# Homo sapiens tRNA (uracil-5-)-methyltransferase homolog A (TRMT2A) (entries 1 to 202 of 405)

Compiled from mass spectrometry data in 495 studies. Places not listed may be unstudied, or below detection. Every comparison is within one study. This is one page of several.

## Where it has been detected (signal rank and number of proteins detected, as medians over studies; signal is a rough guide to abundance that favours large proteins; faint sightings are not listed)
• H460 cells [rank 1000 of 6500 (1 study)]
• SK-MEL-28 cells [rank 1400 of 11000 (1 study)]
• ReN-derived astrocytes [rank 660 of 2300 (1 study)]
• TEX cells [rank 1200 of 6800 (1 study)]
• HCT-15 cells [rank 1100 of 5400 (1 study)]
• THP-1 macrophages (Homo sapiens with Vaccinia virus) [rank 1300 of 7200 (1 study)]
• K562 cells [rank 1200 of 5900 (23 studies, middle half 1000 to 1500)]
• T2 cells [rank 1300 of 4700 (1 study)]
• RC-K8 cells [rank 1600 of 7800 (1 study)]
• lymphoma cell lines [rank 1900 of 9100 (1 study)]
• D283 Med cells [rank 1900 of 9600 (1 study)]
• Flp-In T-REx 293 cells [rank 1800 of 8300 (1 study)]
• brain microvascular endothelial cells [rank 1400 of 4500 (4 studies, 620 to 3400)]
• OMM2.3 cells [rank 1200 of 3300 (1 study)]
• Huh7 xenograft tumor (Homo sapiens with Mus musculus) [rank 1500 of 4400 (1 study)]
• Flp-In 293 cells [rank 2000 of 7700 (1 study)]
• NCI-H929 cells [rank 2200 of 8500 (1 study)]
• OCI-Ly1 cells [rank 2100 of 7900 (1 study)]
• EGI-1 cells [rank 1800 of 5800 (1 study)]
• renal proximal tubular epithelial cells [rank 2100 of 7500 (1 study)]
• renal proximal tubular epithelial cells (Homo sapiens with BK polyomavirus) [rank 2100 of 7500 (1 study)]
• NB1 cells [rank 2200 of 8300 (2 studies, 1300 to 3200)]
• LP-1 cells [rank 2200 of 8100 (1 study)]
• HSC-6 cells [rank 1400 of 3200 (1 study)]
• Kasumi-1 cells [rank 1700 of 4500 (3 studies, 1600 to 2500)]
• OPM-2 cells [rank 2300 of 8100 (1 study)]
• HEK293 Flp-In cells [rank 2400 of 8400 (1 study)]
• HL-60 cells [rank 1900 of 5500 (4 studies, 1500 to 2500)]
• acute myeloid leukemia cells [rank 1700 of 4300 (1 study)]
• JJN-3 cells [rank 2400 of 8400 (1 study)]
• THP-1 cells (Homo sapiens with Semliki Forest virus) [rank 1800 of 4900 (1 study)]
• LS180 cells [rank 2800 of 11000 (1 study)]
• head and neck squamous cell carcinoma tumor [rank 2600 of 9200 (1 study)]
• fibroblasts (Homo sapiens with Human betaherpesvirus 5) [rank 2300 of 6900 (1 study)]
• Hep3B2.1-7 cells [rank 2200 of 6600 (1 study)]
• HT-29 cells [rank 2400 of 7500 (5 studies, 1900 to 4900)]
• NBL-S cells [rank 1700 of 3900 (1 study)]
• CaOV3 cells [rank 2000 of 5000 (1 study)]
• THP-1 cells [rank 2100 of 5500 (14 studies, middle half 1800 to 2300)]
• HT-1080 cells [rank 2300 of 6600 (4 studies, 2000 to 3200)]
• SNU-C5 cells (Homo sapiens with Escherichia coli) [rank 2700 of 9100 (1 study)]
• AMO-1 cells [rank 2000 of 5300 (1 study)]
• PLB-985 cells [rank 2200 of 5900 (1 study)]
• HEK293T cells (Homo sapiens with Severe acute respiratory syndrome coronavirus 2) [rank 2100 of 5200 (1 study)]
• MDA-MB-468 cells [rank 2700 of 8800 (2 studies, 2600 to 2900)]
• OCI-AML5 cells [rank 2300 of 5900 (1 study)]
• 451Lu cells [rank 1900 of 4000 (1 study)]
• AML cells [rank 2200 of 5700 (3 studies, 1900 to 2900)]
• KM12 cells [rank 2400 of 6700 (1 study)]
• MV4-11 cells [rank 2400 of 6700 (5 studies, 1900 to 2900)]
• A431 cells [rank 2600 of 8000 (2 studies, 2500 to 2800)]
• urothelial cells (Homo sapiens with BK polyomavirus) [rank 2600 of 7500 (1 study)]
• urothelial cells [rank 2600 of 7500 (1 study)]
• MM.1S cells [rank 2200 of 5600 (8 studies, middle half 1900 to 2500)]
• MFM223 and MDA-MB-231 cells [rank 2500 of 6900 (1 study)]
• SNU-423 cells [rank 2400 of 6600 (1 study)]
• SIG-M5 cells [rank 2300 of 5800 (1 study)]
• SNU-C5 cells [rank 2700 of 8000 (1 study)]
• 1321N1 cells [rank 3200 of 11000 (1 study)]
• prostate cancer cells [rank 3000 of 9600 (1 study)]
• LM2 cells [rank 2700 of 7400 (1 study)]
• DU145 cells [rank 2400 of 6200 (2 studies, 2400 to 2500)]
• 1BR3-hTERT cells [rank 2700 of 7400 (1 study)]
• HEK293T cells [rank 2500 of 6400 (26 studies, middle half 2100 to 3000)]
• SU.86.86 cells [rank 2800 of 7900 (1 study)]
• NCI-H1568 cells [rank 2700 of 7200 (1 study)]
• Merkel cell carcinoma xenograft tumor (Homo sapiens with Mus musculus) [rank 3300 of 11000 (1 study)]
• monocyte-derived mature dendritic cells (Homo sapiens with Human alphaherpesvirus 1) [rank 2000 of 3900 (1 study)]
• NCH82 cells [rank 1600 of 2600 (1 study)]
• KG-1 cells [rank 2500 of 6000 (1 study)]
• HEL92.1.7 cells [rank 2400 of 5800 (1 study)]
• A2780 cells [rank 2700 of 7300 (3 studies, 460 to 3000)]
• NALM-6 cells [rank 2900 of 8100 (1 study)]
• monocyte-derived mature dendritic cells [rank 2000 of 3800 (1 study)]
• JHOC-5 cells [rank 2700 of 6900 (2 studies, 2300 to 3100)]
• CD34+ hematopoietic stem/progenitor cells [rank 2700 of 7000 (1 study)]
• skeletal muscle fibers [rank 1900 of 3200 (1 study)]
• naive pluripotent stem cells [rank 2200 of 4300 (1 study)]
• pancreatic cancer cells [rank 2500 of 5900 (2 studies, 2300 to 2700)]
• ML-2 cells [rank 2500 of 5800 (1 study)]
• MOLM-13 cells [rank 2600 of 5800 (3 studies, 2200 to 3000)]
• SEM cells [rank 3100 of 8100 (1 study)]
• Jurkat cells [rank 2700 of 6500 (13 studies, middle half 2600 to 3100)]
• HEK293 cells [rank 2900 of 7100 (31 studies, middle half 2300 to 3300)]
• HMy2.C1R cells [rank 3000 of 7700 (1 study)]
• UT-7 cells [rank 2600 of 5900 (1 study)]
• QBI-293 cells [rank 2900 of 7000 (1 study)]
• THP-1 macrophages [rank 2600 of 5500 (5 studies, 1200 to 2800)]
• leukemic stem/progenitor cells [rank 3100 of 7800 (1 study)]
• colon cancer cells [rank 2700 of 6100 (1 study)]
• SKM-1 cells [rank 2700 of 6000 (1 study)]
• vertebra bone marrow [rank 2600 of 5400 (1 study)]
• H441 cells [rank 3100 of 7700 (2 studies, 3000 to 3200)]
• KM12C cells [rank 2900 of 6800 (1 study)]
• medulloblastoma [rank 3100 of 7700 (2 studies, 2000 to 4100)]
• T cells [rank 2300 of 4400 (1 study)]
• diffuse intrinsic pontine glioma cells [rank 2000 of 3300 (1 study)]
• CD8+ CAR-T cells [rank 2800 of 6400 (1 study)]
• cancer cell lines [rank 3000 of 6900 (2 studies, 1600 to 4300)]
• mobilized peripheral blood CD34+ cells [rank 3200 of 8300 (1 study)]
• HMC3 cells [rank 3200 of 8100 (2 studies, 2400 to 4000)]
• OCI-AML2 cells [rank 2600 of 5200 (2 studies, 2500 to 2700)]
• MelJuSo cells [rank 2900 of 6700 (1 study)]
• HCCLM3 cells [rank 2700 of 5800 (1 study)]
• A375R cells [rank 2700 of 5600 (1 study)]
• EOL-1 cells [rank 2700 of 5900 (1 study)]
• JeKo-1 cells [rank 2700 of 5500 (1 study)]
• melanoma [rank 3100 of 7400 (2 studies, 1500 to 4700)]
• DLD-1 cells [rank 3200 of 7800 (4 studies, 3100 to 4500)]
• SK-MEL-147 cells [rank 3300 of 8000 (1 study)]
• lung tumor [rank 3000 of 6800 (2 studies, 1700 to 4400)]
• prostate tumor orthograft (Homo sapiens with Mus musculus) [rank 2000 of 3100 (1 study)]
• OCI-AML3 cells [rank 2400 of 4300 (3 studies, 1800 to 2500)]
• LS174T cells [rank 2900 of 6000 (1 study)]
• PL-21 cells [rank 2800 of 5700 (1 study)]
• BE(2)-C cells [rank 3200 of 7400 (1 study)]
• MOLT-4 cells [rank 2800 of 5600 (2 studies, 2500 to 3000)]
• SK-MEL-239 cells [rank 2500 of 4700 (1 study)]
• ME-1 cells [rank 2800 of 5800 (1 study)]
• SK-N-BE(2) cells [rank 3000 of 6600 (2 studies, 2700 to 3400)]
• Mono-Mac-6 cells [rank 2900 of 6000 (1 study)]
• T-REx-293 cells [rank 3200 of 7100 (2 studies, 3000 to 3400)]
• HAP1 cells [rank 3200 of 7100 (7 studies, 2000 to 6300)]
• keratinocytes [rank 2700 of 4900 (1 study)]
• lung [rank 3600 of 8800 (3 studies, 3100 to 5200)]
• 22Rv1 cells [rank 3000 of 6200 (2 studies, 2100 to 4000)]
• Ramos cells [rank 3200 of 6700 (2 studies, 2900 to 3400)]
• GSC456 glioblastoma stem cells [rank 3200 of 7000 (1 study)]
• MM6 cells [rank 3000 of 5900 (1 study)]
• AC16 cells [rank 3100 of 6500 (2 studies, 2400 to 3900)]
• CD4+ T cells [rank 3400 of 7700 (2 studies, 3300 to 3500)]
• iPSC-derived macrophages [rank 3700 of 9100 (1 study)]
• SK-N-BE(2) cells (Homo sapiens with Human alphaherpesvirus 3) [rank 2900 of 5600 (1 study)]
• OE33 cells [rank 2900 of 5500 (1 study)]
• bladder cancer cell lines [rank 2700 of 4900 (1 study)]
• KM12SM cells [rank 3200 of 6700 (1 study)]
• Huh7 cells [rank 3400 of 7500 (8 studies, middle half 3100 to 3900)]
• KBM-7 cells [rank 3400 of 7500 (1 study)]
• HCT116 cells [rank 3200 of 6700 (19 studies, middle half 2800 to 3700)]
• imBMEP-A cells [rank 2300 of 3500 (1 study)]
• bone marrow plasma cells [rank 2800 of 4900 (2 studies, 2300 to 3300)]
• pelvis bone marrow [rank 2900 of 5500 (1 study)]
• A375 cells [rank 3100 of 6200 (10 studies, middle half 3000 to 3300)]
• Huh7 cells (Homo sapiens with MERS coronavirus) [rank 3300 of 6900 (1 study)]
• SD-1 cells [rank 3000 of 5700 (1 study)]
• KG-1a cells [rank 3100 of 6000 (1 study)]
• PSN1 cells [rank 3800 of 8900 (1 study)]
• brain [rank 3200 of 6300 (1 study)]
• NB4 cells [rank 3100 of 6000 (1 study)]
• monocyte-derived mature dendritic cells (Homo sapiens with Human alphaherpesvirus 2) [rank 2500 of 3800 (1 study)]
• umbilical vein endothelial cells [rank 3300 of 6500 (1 study)]
• HEK293A cells [rank 2700 of 4400 (1 study)]
• Hs 578T cells [rank 3100 of 5800 (1 study)]
• RKO cells [rank 3400 of 7100 (4 studies, 3200 to 3500)]
• K029A cells [rank 3300 of 6600 (1 study)]
• SET-2 cells [rank 3200 of 5900 (1 study)]
• DAOY cells [rank 3200 of 5900 (2 studies, 2000 to 4300)]
• trophectoderm-like cells [rank 3800 of 8600 (1 study)]
• Ishikawa cells [rank 3400 of 6800 (1 study)]
• NCI-H660 cells [rank 4000 of 9500 (1 study)]
• SW480 cells [rank 3500 of 6900 (7 studies, 2000 to 4800)]
• U937 cells [rank 3300 of 6100 (4 studies, 2600 to 3800)]
• HaCaT cells [rank 3800 of 8400 (3 studies, 3700 to 3800)]
• DKFZ-BT66 cells [rank 3200 of 5700 (1 study)]
• MDA-MB-231 cells [rank 3400 of 6400 (14 studies, middle half 2500 to 4100)]
• NCI-H1975 cells [rank 3700 of 7900 (1 study)]
• Caco-2 cells [rank 3500 of 7100 (2 studies, 2800 to 4300)]
• A-498 cells [rank 3600 of 7400 (1 study)]
• VL-17A cells [rank 3300 of 6100 (1 study)]
• A673 cells [rank 3300 of 5900 (2 studies, 2200 to 4400)]
• LNCaP cells [rank 3400 of 6400 (4 studies, 3000 to 3800)]
• skin tumor [rank 3400 of 6500 (1 study)]
• SUM159PT cells [rank 3500 of 6800 (2 studies, 2400 to 4600)]
• VCaP cells [rank 3400 of 6300 (2 studies, 3100 to 3600)]
• KCNR cells [rank 4000 of 8700 (1 study)]
• IMR-90 cells [rank 3700 of 7500 (1 study)]
• T47D cells [rank 3400 of 6400 (2 studies, 2900 to 4000)]
• MIA PaCa-2 cells [rank 3500 of 6500 (6 studies, 3200 to 3600)]
• T24 cells [rank 3800 of 7700 (2 studies, 2900 to 4700)]
• RS4;11 cells [rank 3300 of 5800 (1 study)]
• DKFZ-BT40 cells [rank 3200 of 5600 (1 study)]
• ovarian tumor [rank 4100 of 8900 (1 study)]
• giant cell tumor of bone cells [rank 3600 of 7000 (1 study)]
• U1 cells (Homo sapiens with Human immunodeficiency virus 1) [rank 3500 of 6400 (1 study)]
• SH-SY5Y cells [rank 3900 of 8000 (10 studies, middle half 3300 to 4200)]
• LPS141 cells [rank 3600 of 6600 (1 study)]
• dermal microvascular endothelial cells [rank 3600 of 6700 (2 studies, 3100 to 4000)]
• MD55A3 cells [rank 3800 of 7700 (1 study)]
• Huh7 cells (Homo sapiens with SARS coronavirus) [rank 3500 of 6500 (1 study)]
• U2OS cells [rank 3800 of 7400 (9 studies, middle half 3400 to 4300)]
• OVCAR-3 cells [rank 4100 of 8700 (2 studies, 3100 to 5000)]
• HD-MB03 cells [rank 2900 of 4300 (2 studies, 2500 to 3300)]
• HUVEC-CS cells [rank 3400 of 5900 (1 study)]
• NCI-H2030 cells [rank 3900 of 7900 (1 study)]
• peripheral blood leukemia cells [rank 3300 of 5600 (3 studies, 3200 to 3600)]
• Mast97 cells [rank 4200 of 8700 (1 study)]
• EA.hy926 cells [rank 4000 of 7900 (2 studies, 3200 to 4700)]
• U-87 MG cells [rank 4000 of 7900 (2 studies, 3400 to 4500)]
• KM12L4a cells [rank 3400 of 5600 (1 study)]
• SW620 cells [rank 3700 of 6800 (3 studies, 2900 to 5000)]
• low-grade serous ovarian carcinoma cell lines [rank 3300 of 5500 (1 study)]
• peripheral blood AML blasts [rank 3300 of 5500 (1 study)]